## Mus musculus Polq, DNA polymerase theta

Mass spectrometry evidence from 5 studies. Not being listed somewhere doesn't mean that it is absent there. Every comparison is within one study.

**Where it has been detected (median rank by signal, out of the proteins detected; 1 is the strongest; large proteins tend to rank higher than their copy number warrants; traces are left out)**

  cortical GFP-negative cells	#1200 of 4700 (1 study)
  nucleus accumbens	#840 of 1600 (1 study)
  NIH-3T3 cells	#3200 of 5700 (1 study)

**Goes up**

  immortalized adult-derived mouse microglial (IMG) cells | LPS (24 h) vs untreated, in Kdm5b knockout cells | 1.6× (n=3)

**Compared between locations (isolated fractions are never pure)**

  Mus musculus synaptic membranes | cerebellum vs hippocampus, males | 1.7× lower (n=4)